## Nlk Serine/threonine-protein kinase NLK in Mus musculus

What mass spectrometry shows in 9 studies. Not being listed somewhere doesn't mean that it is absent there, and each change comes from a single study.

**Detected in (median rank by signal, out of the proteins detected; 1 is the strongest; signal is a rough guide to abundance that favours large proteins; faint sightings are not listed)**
• prefrontal cortex	rank 3800 of 6400 (1 study)
• retina	rank 4600 of 7300 (1 study)
• cerebral cortex	rank 4800 of 7000 (3 studies, 4400 to 5200)
• brain	rank 6500 of 9700 (2 studies, 6400 to 6700)

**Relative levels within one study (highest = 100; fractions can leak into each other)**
• cerebellum 100, cerebral cortex 48

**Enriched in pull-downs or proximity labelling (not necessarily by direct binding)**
• biotin-phenol proximity-labeled streptavidin pull-downs from AAV-infected primary mouse cortical neurons | APEX2-CDK3 proximity labeling vs control AAV | quantified only in APEX2-CDK3 (n=3)
• biotinylated proteins captured from hippocampal CA1 pyramidal neurons of mice | Homer1 intrabody-TurboID vs control TurboID | 3.6× (n=4)